== Tbc1d22a, TBC1 domain family, member 22a in Rattus norvegicus [A0A8I5ZPV1] ==

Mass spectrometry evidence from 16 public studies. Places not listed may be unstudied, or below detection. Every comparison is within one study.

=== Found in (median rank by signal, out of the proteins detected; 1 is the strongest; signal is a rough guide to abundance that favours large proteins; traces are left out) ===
• oligodendrocyte precursor cells | #1900 of 3400 (1 study)
• PC12 cells | #2300 of 3900 (1 study)
• NR8383 cells | #3000 of 6000 (1 study)
• frontal cortex | #2600 of 4800 (1 study)
• spinal cord | #3100 of 6700 (2 studies, 1800 to 4400)
• primitive heart tube | #3200 of 7100 (1 study)
• cerebellar white matter | #2800 of 4900 (1 study)
• INS-1E cells | #4400 of 10000 (1 study)
• heart primordium | #3800 of 7200 (1 study)
• cerebellum molecular layer | #3200 of 5100 (1 study)
• heart | #4000 of 6500 (2 studies, 3900 to 4100)
• glomerulus | #4000 of 6200 (1 study)
• kidney tubules | #4100 of 5900 (1 study)
• hippocampus | #5000 of 8500 (2 studies, 4500 to 5500)

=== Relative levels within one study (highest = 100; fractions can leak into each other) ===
• fractions of INS-1E cells: cytoplasm 100, whole 52, membranes 16, nucleus 9

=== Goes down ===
• angiotumoroid (tumor cells plus microvascular fragments) vs microvascular fragment spheroid, in angiotumoroids of primary rat breast tumor cells co-cultured with adipose-derived microvascular fragments in low-attachment culture vs spheroids of rat adipose-derived microvascular fragments grown in low-attachment culture: 1.9-fold (n=4)

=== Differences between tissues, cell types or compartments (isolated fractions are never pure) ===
• cytoplasm vs total lysate, in Rattus norvegicus INS-1E cells: 1.5-fold higher (n=3)
• membrane fraction vs total lysate, in Rattus norvegicus INS-1E cells: 3.9-fold lower (n=3)
• nucleus vs total lysate, in Rattus norvegicus INS-1E cells: 6.2-fold lower (n=3)

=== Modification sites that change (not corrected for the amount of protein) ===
• S142 phosphorylation (D3Z994): thapsigargin vs untreated, in differentiated rat L6 myotubes: 2.9-fold higher (n=4)
• S142 phosphorylation (D3Z994): hyperosmotic stress vs untreated, in differentiated rat L6 myotubes: 3.7-fold higher (n=3)
• S164 phosphorylation (D3Z994): hyperosmotic stress vs untreated, in differentiated rat L6 myotubes: 2.5-fold higher (n=3)